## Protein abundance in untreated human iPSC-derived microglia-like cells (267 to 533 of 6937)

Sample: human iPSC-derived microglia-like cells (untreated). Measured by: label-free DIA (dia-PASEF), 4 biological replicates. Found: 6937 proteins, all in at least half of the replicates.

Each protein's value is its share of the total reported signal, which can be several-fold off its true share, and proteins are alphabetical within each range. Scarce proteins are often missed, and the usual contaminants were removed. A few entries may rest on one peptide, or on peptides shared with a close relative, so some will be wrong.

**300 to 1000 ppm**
Gene name	Description
AARS1	Alanine--tRNA ligase, cytoplasmic
ACAT1	Acetyl-CoA acetyltransferase, mitochondrial
ACTBL2	Beta-actin-like protein 2
ACTN4	Alpha-actinin-4
ADA2	Adenosine deaminase 2
ADH5	Alcohol dehydrogenase class-3
AIFM1	Apoptosis-inducing factor 1, mitochondrial
AK2	Adenylate kinase 2, mitochondrial
ALDH9A1	4-trimethylaminobutyraldehyde dehydrogenase
ALOX5	Polyunsaturated fatty acid 5-lipoxygenase
ANP32B	Acidic leucine-rich nuclear phosphoprotein 32 family member B
ANXA7	Annexin A7
AP1B1	AP-1 complex subunit beta-1
AP2B1	AP-2 complex subunit beta
APMAP	Adipocyte plasma membrane-associated protein
APOE	Apolipoprotein E
APRT	Adenine phosphoribosyltransferase
ARF4	ADP-ribosylation factor 4
ARF6	ADP-ribosylation factor 6
ARL6IP5	PRA1 family protein 3
ATIC	Bifunctional purine biosynthesis protein ATIC
ATP1B1	Sodium/potassium-transporting ATPase subunit beta-1
ATP1B3	Sodium/potassium-transporting ATPase subunit beta-3
ATP5MF	ATP synthase F(0) complex subunit f, mitochondrial
ATP5MK	ATP synthase F(0) complex subunit k, mitochondrial
ATP6V0D1	V-type proton ATPase subunit d 1
ATP6V1E1	V-type proton ATPase subunit E 1
ATP6V1H	V-type proton ATPase subunit H
BAX	Apoptosis regulator BAX
BSG	Basigin
C1QBP	Complement component 1 Q subcomponent-binding protein, mitochondrial
C1QC	Complement C1q subcomponent subunit C
CAT	Catalase
CCT2	T-complex protein 1 subunit beta
CCT3	T-complex protein 1 subunit gamma
CCT4	T-complex protein 1 subunit delta
CCT6A	T-complex protein 1 subunit zeta
CCT8	T-complex protein 1 subunit theta
CD180	CD180 antigen
CD74	HLA class II histocompatibility antigen gamma chain
CLN5	Bis(monoacylglycero)phosphate synthase CLN5
COPA	Coatomer subunit alpha
CORO1C	Coronin-1C
COX7A2	Cytochrome c oxidase subunit 7A2, mitochondrial
CSK	Tyrosine-protein kinase CSK
CSTB	Cystatin-B
CTSH	Pro-cathepsin H
CYB5R3	NADH-cytochrome b5 reductase 3
CYBA	Cytochrome b-245 light chain
CYBB	NADPH oxidase 2
CYCS	Cytochrome c
CYFIP1	Cytoplasmic FMR1-interacting protein 1
DBNL	Drebrin-like protein
DDOST	Dolichyl-diphosphooligosaccharide--protein glycosyltransferase 48 kDa subunit
DDX17	Probable ATP-dependent RNA helicase DDX17
DDX3X	ATP-dependent RNA helicase DDX3X
DHX9	ATP-dependent RNA helicase A
DLD	Dihydrolipoyl dehydrogenase, mitochondrial
DLST	Dihydrolipoyllysine-residue succinyltransferase component of 2-oxoglutarate dehydrogenase complex, mitochondrial
DNASE2	Deoxyribonuclease-2-alpha
DNM2	Dynamin-2
DOCK2	Dedicator of cytokinesis protein 2
ECH1	Delta(3,5)-Delta(2,4)-dienoyl-CoA isomerase, mitochondrial
ECHS1	Enoyl-CoA hydratase, mitochondrial
EHD1	EH domain-containing protein 1
EHD3	EH domain-containing protein 3
EIF5A	Eukaryotic translation initiation factor 5A-1
ETFB	Electron transfer flavoprotein subunit beta
ETHE1	Persulfide dioxygenase ETHE1, mitochondrial
EZR	Ezrin
FASN	Fatty acid synthase
FBL	rRNA 2'-O-methyltransferase fibrillarin
FCGBP	IgGFc-binding protein
FERMT3	Fermitin family homolog 3
FLOT1	Flotillin-1
FTL	Ferritin light chain
FUS	RNA-binding protein FUS
G6PD	Glucose-6-phosphate 1-dehydrogenase
GALC	Galactocerebrosidase
GANAB	Neutral alpha-glucosidase AB
GCLC	Glutamate--cysteine ligase catalytic subunit
GGH	Gamma-glutamyl hydrolase
GIMAP4	GTPase IMAP family member 4
GLA	Alpha-galactosidase A
GM2A	Ganglioside GM2 activator
GNB1	Guanine nucleotide-binding protein G(I)/G(S)/G(T) subunit beta-1
GNB4	Guanine nucleotide-binding protein subunit beta-4
GNPDA1	Glucosamine-6-phosphate deaminase 1
GNS	N-acetylglucosamine-6-sulfatase
GPI	Glucose-6-phosphate isomerase
GPX4	Phospholipid hydroperoxide glutathione peroxidase GPX4
GRB2	Growth factor receptor-bound protein 2
GSTM1	Glutathione S-transferase Mu 1
GUSB	Beta-glucuronidase
H2AZ1/H2AZ2	Histone H2A.Z
H2BC20P/H2BC19P	Putative histone H2B type 2-C
HK1	Hexokinase-1
HLA-DPA1	HLA class II histocompatibility antigen, DP alpha 1 chain
HLA-DPB1	HLA class II histocompatibility antigen, DP beta 1 chain
HLA-DQB1	HLA class II histocompatibility antigen, DQ beta 1 chain
HM13	Signal peptide peptidase
HMGB2	High mobility group protein B2
HNRNPF	Heterogeneous nuclear ribonucleoprotein F
HNRNPH1	Heterogeneous nuclear ribonucleoprotein H
HNRNPH2	Heterogeneous nuclear ribonucleoprotein H2
HNRNPL	Heterogeneous nuclear ribonucleoprotein L
HNRNPR	Heterogeneous nuclear ribonucleoprotein R
HNRNPUL2	Heterogeneous nuclear ribonucleoprotein U-like protein 2
HPGDS	Hematopoietic prostaglandin D synthase
HSD17B10	3-hydroxyacyl-CoA dehydrogenase type-2
HSD17B12	Very-long-chain 3-oxoacyl-CoA reductase
HSD17B4	Peroxisomal multifunctional enzyme type 2
HSP90B2P	Putative endoplasmin-like protein
HSPA4	Heat shock 70 kDa protein 4
HSPG2	Basement membrane-specific heparan sulfate proteoglycan core protein
HYOU1	Hypoxia up-regulated protein 1
ICAM3	Intercellular adhesion molecule 3
IDH3A	Isocitrate dehydrogenase [NAD] subunit alpha, mitochondrial
IDUA	Alpha-L-iduronidase
ILF2	Interleukin enhancer-binding factor 2
ILF3	Interleukin enhancer-binding factor 3
ITGB5	Integrin beta-5
IVD	Isovaleryl-CoA dehydrogenase, mitochondrial
KHDRBS1	KH domain-containing, RNA-binding, signal transduction-associated protein 1
KPNB1	Importin subunit beta-1
LAMTOR3	Ragulator complex protein LAMTOR3
LAP3	Cytosol aminopeptidase
LMNA	Prelamin-A/C
LMNB1	Lamin-B1
LPCAT2	Lysophosphatidylcholine acyltransferase 2
LRPPRC	Leucine-rich PPR motif-containing protein, mitochondrial
LTA4H	Leukotriene A-4 hydrolase
LYN	Tyrosine-protein kinase Lyn
LYPLA1	Acyl-protein thioesterase 1
MAPK1	Mitogen-activated protein kinase 1
MARCKS	Myristoylated alanine-rich C-kinase substrate
MAT2A	S-adenosylmethionine synthase isoform type-2
ME2	NAD-dependent malic enzyme, mitochondrial
MGST2	Microsomal glutathione S-transferase 2
MSH6	DNA mismatch repair protein Msh6
MT-ATP6	ATP synthase F(0) complex subunit a
MTCH2	Mitochondrial carrier homolog 2
MYDGF	Myeloid-derived growth factor
MYH11	Myosin-11
MYH14	Myosin-14
MYO1F	Unconventional myosin-If
NACA	Nascent polypeptide-associated complex subunit alpha, muscle-specific form
NANS	N-acetylneuraminate-9-phosphate synthase
NCF4	Neutrophil cytosol factor 4
NCKAP1L	Nck-associated protein 1-like
NCL	Nucleolin
NDUFA8	NADH dehydrogenase [ubiquinone] 1 alpha subcomplex subunit 8
NDUFB10	NADH dehydrogenase [ubiquinone] 1 beta subcomplex subunit 10
NDUFS1	NADH-ubiquinone oxidoreductase 75 kDa subunit, mitochondrial
NDUFS2	NADH dehydrogenase [ubiquinone] iron-sulfur protein 2, mitochondrial
NDUFS3	NADH dehydrogenase [ubiquinone] iron-sulfur protein 3, mitochondrial
NONO	Non-POU domain-containing octamer-binding protein
NPEPPS	Puromycin-sensitive aminopeptidase
NPM1	Nucleophosmin
NSF	Vesicle-fusing ATPase
OGDH	2-oxoglutarate dehydrogenase complex component E1
P2RX4	P2X purinoceptor 4
PA2G4	Proliferation-associated protein 2G4
PABPC1	Polyadenylate-binding protein 1
PALD1	Paladin
PCBP2	Poly(rC)-binding protein 2
PDHA1	Pyruvate dehydrogenase E1 component subunit alpha, somatic form, mitochondrial
PDHB	Pyruvate dehydrogenase E1 component subunit beta, mitochondrial
PEPD	Xaa-Pro dipeptidase
PFKL	ATP-dependent 6-phosphofructokinase, liver type
PGAM1	Phosphoglycerate mutase 1
PGM2	Phosphopentomutase
PLBD1	Phospholipase B-like 1
PLEC	Plectin
PLOD2	Procollagen-lysine,2-oxoglutarate 5-dioxygenase 2
PPP1CC	Serine/threonine-protein phosphatase PP1-gamma catalytic subunit
PRCP	Lysosomal Pro-X carboxypeptidase
PRKCSH	Glucosidase 2 subunit beta
PRKDC	DNA-dependent protein kinase catalytic subunit
PRPH	Peripherin
PSMA6	Proteasome subunit alpha type-6
PSME1	Proteasome activator complex subunit 1
PTBP1	Polypyrimidine tract-binding protein 1
PTGES3	Prostaglandin E synthase 3
PTPN6	Tyrosine-protein phosphatase non-receptor type 6
PXDN	Peroxidasin homolog
PYCARD	Apoptosis-associated speck-like protein containing a CARD
RAB14	Ras-related protein Rab-14
RAB32	Ras-related protein Rab-32
RAB6A	Ras-related protein Rab-6A
RALY	RNA-binding protein Raly
RBMX	RNA-binding motif protein, X chromosome
RHOA	Transforming protein RhoA
RNH1	Ribonuclease inhibitor
RP2	Protein XRP2
RPL10	Large ribosomal subunit protein uL16
RPL11	Large ribosomal subunit protein uL5
RPL13	Large ribosomal subunit protein eL13
RPL15	Large ribosomal subunit protein eL15
RPL17	Large ribosomal subunit protein uL22
RPL18	Large ribosomal subunit protein eL18
RPL23A	Large ribosomal subunit protein uL23
RPL24	Large ribosomal subunit protein eL24
RPL26	Large ribosomal subunit protein uL24
RPL27	Large ribosomal subunit protein eL27
RPL3	Large ribosomal subunit protein uL3
RPL30	Large ribosomal subunit protein eL30
RPL32	Large ribosomal subunit protein eL32
RPL36	Large ribosomal subunit protein eL36
RPL8	Large ribosomal subunit protein uL2
RPLP0	Large ribosomal subunit protein uL10
RPN1	Dolichyl-diphosphooligosaccharide--protein glycosyltransferase subunit 1
RPN2	Dolichyl-diphosphooligosaccharide--protein glycosyltransferase subunit 2
RPS12	Small ribosomal subunit protein eS12
RPS13	Small ribosomal subunit protein uS15
RPS17	Small ribosomal subunit protein eS17
RPS19	Small ribosomal subunit protein eS19
RPS20	Small ribosomal subunit protein uS10
RPS25	Small ribosomal subunit protein eS25
RPS27L	Ribosomal protein eS27-like
RPS28	Small ribosomal subunit protein eS28
RPS4X	Small ribosomal subunit protein eS4, X isoform
RPS7	Small ribosomal subunit protein eS7
RPS8	Small ribosomal subunit protein eS8
RSU1	Ras suppressor protein 1
SAR1A	Small COPII coat GTPase SAR1A
SCP2	Sterol carrier protein 2
SDHA	Succinate dehydrogenase [ubiquinone] flavoprotein subunit, mitochondrial
SET	Protein SET
SFPQ	Splicing factor, proline- and glutamine-rich
SGSH	N-sulphoglucosamine sulphohydrolase
SH3BGRL	Adapter SH3BGRL
SHMT2	Serine hydroxymethyltransferase, mitochondrial
SLC16A3	Monocarboxylate transporter 4
SLC25A1	Tricarboxylate transport protein, mitochondrial
SLC25A11	Mitochondrial 2-oxoglutarate/malate carrier protein
SLC25A6	ADP/ATP translocase 3
SLC3A2	Amino acid transporter heavy chain SLC3A2
SND1	Staphylococcal nuclease domain-containing protein 1
SNRPB/SNRPN	Small nuclear ribonucleoprotein-associated proteins B and B'
SNRPD3	Small nuclear ribonucleoprotein Sm D3
SRSF1	Serine/arginine-rich splicing factor 1
SRSF3	Serine/arginine-rich splicing factor 3
SSBP1	Single-stranded DNA-binding protein, mitochondrial
ST13	Hsc70-interacting protein
SUB1	Activated RNA polymerase II transcriptional coactivator p15
SUCLG1	Succinate--CoA ligase [ADP/GDP-forming] subunit alpha, mitochondrial
SUCLG2	Succinate--CoA ligase [GDP-forming] subunit beta, mitochondrial
TBXAS1	Thromboxane-A synthase
TMED10	Transmembrane emp24 domain-containing protein 10
TMED9	Transmembrane emp24 domain-containing protein 9
TMEM109	Voltage-gated monoatomic cation channel TMEM109
TMT1A	Thiol S-methyltransferase TMT1A
TOMM40	Mitochondrial import receptor subunit TOM40 homolog
TSPO	Translocator protein
TWF2	Twinfilin-2
TYMP	Thymidine phosphorylase
UBA1	Ubiquitin-like modifier-activating enzyme 1
UGP2	UTP--glucose-1-phosphate uridylyltransferase
UQCRC1	Cytochrome b-c1 complex subunit 1, mitochondrial
UQCRFS1	Cytochrome b-c1 complex subunit Rieske, mitochondrial
VARS1	Valine--tRNA ligase
VASP	Vasodilator-stimulated phosphoprotein
VAT1	Synaptic vesicle membrane protein VAT-1 homolog
VPS35	Vacuolar protein sorting-associated protein 35
WARS1	Tryptophan--tRNA ligase, cytoplasmic
YWHAE	14-3-3 protein epsilon